**Drosophila melanogaster Bulli (Regulator of MON1-CCZ1 complex)**

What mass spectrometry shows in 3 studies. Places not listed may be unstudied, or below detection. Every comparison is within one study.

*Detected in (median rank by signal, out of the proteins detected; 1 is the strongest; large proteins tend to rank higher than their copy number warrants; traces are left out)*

S2R+ cells	rank 2400 of 4300 (1 study)
prepupa	rank 4400 of 6900 (1 study)

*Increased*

POLγ exonuclease-deficient mtDNA mutator vs tamas wild-type control, in fat body of third instar Drosophila melanogaster larvae: 2.9-fold (n=4)

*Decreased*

Fl(2)d knockdown vs lacZ control knockdown, in Drosophila S2R+ cells: 1.6-fold (n=4)